== Equus caballus HNRNPUL1 (Heteroous nuclear ribonucleoprotein U like 1) ==

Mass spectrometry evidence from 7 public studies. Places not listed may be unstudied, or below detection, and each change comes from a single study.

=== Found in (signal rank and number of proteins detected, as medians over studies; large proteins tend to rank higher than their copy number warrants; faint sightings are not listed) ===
myofibroblasts	#630 of 3200 (1 study)
articular cartilage	#1300 of 3000 (1 study)
left atrium	#1300 of 3100 (3 studies, 1100 to 1900)
right atrium	#1600 of 3900 (2 studies, 1400 to 1800)
left ventricle	#1600 of 3600 (2 studies, 1300 to 1900)
right ventricle	#1900 of 4600 (1 study)
endometrium	#1400 of 2000 (1 study)
common digital extensor tendon	#2000 of 3800 (1 study)
deep digital flexor tendon	#2100 of 3900 (1 study)
superficial digital flexor tendon	#2300 of 4600 (1 study)